**CHLRE_02g095146v5 Uncharacterized protein, Chlamydomonas reinhardtii**

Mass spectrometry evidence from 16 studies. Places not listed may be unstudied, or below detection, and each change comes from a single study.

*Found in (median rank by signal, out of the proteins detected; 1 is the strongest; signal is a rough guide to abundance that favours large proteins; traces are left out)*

• cultured cells  rank 990 of 2700 (15 studies, middle half 780 to 1000)

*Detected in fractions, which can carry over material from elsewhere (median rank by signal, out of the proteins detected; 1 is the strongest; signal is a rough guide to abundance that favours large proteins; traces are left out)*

• cultured cells, nucleus  rank 8 of 460 (1 study)

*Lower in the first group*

• high light for 24 h vs normal light — Chlamydomonas reinhardtii cells grown photoautotrophically in TP medium (strains CC-124, CC-125 and CC-4375 IFT46::YFP) — 1.6× (n=12)